# DOCK-like protein 1 (DCK1) in Saccharomyces cerevisiae

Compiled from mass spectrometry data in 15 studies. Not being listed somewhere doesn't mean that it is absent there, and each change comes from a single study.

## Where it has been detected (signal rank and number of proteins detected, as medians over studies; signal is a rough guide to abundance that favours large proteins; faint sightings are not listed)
* cultured cells | rank 1800 of 3900 (10 studies, middle half 1500 to 2200)

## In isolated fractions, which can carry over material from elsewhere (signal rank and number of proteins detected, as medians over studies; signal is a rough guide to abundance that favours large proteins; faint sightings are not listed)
* cultured cells, carbonate-washed membranes | rank 860 of 2900 (1 study)

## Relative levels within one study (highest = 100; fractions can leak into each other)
* fractions of cultured cells: carbonate-washed membranes 100, ER membranes, Rtn1 immunoisolation 67, crude membranes 62, whole 24

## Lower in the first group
* clarified lysate of Saccharomyces cerevisiae BY4742 cells from log-phase culture; desiccated and rehydrated soluble fraction vs total lysate: 2.5-fold (n=3)

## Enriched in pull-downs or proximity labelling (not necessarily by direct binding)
* anti-HA pull-downs from Saccharomyces cerevisiae cell lysates; HA-PUB1 WT pull-down vs background control pull-down: 3.5-fold (n=5)

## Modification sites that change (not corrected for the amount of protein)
* S1849 phosphorylation (Q06409): Saccharomyces cerevisiae cells grown in synthetic dextrose complete medium; rapamycin for 1 h vs untreated, in npr1 deletion cells: 1.9-fold lower (n=3)
* S1849 phosphorylation (Q06409): Saccharomyces cerevisiae wild-type cells grown in synthetic dextrose complete medium; nitrogen starvation vs exponential growth, wild type: 2.6-fold lower (n=6)
* S1889 phosphorylation (Q06409): Saccharomyces cerevisiae cells grown in SD medium; 8 days of starvation vs exponential growth, both untreated: 7.3-fold higher (n=3)
* S1889 phosphorylation (Q06409): Saccharomyces cerevisiae BY4741 cells; starvation vs exponential growth: 5.1-fold higher (n=2)